## AaeL_AAEL013675, Eukaryotic translation initiation factor 2 subunit 1, Aedes aegypti

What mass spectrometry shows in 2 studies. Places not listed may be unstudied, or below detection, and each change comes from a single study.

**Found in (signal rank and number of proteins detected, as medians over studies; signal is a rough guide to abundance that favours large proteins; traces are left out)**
  Aag-2 cells — no. 150 of 1400 (1 study)
  Aag-2 cells (Aedes aegypti with Chikungunya virus) — no. 160 of 1300 (1 study)
  midgut — no. 410 of 2900 (1 study)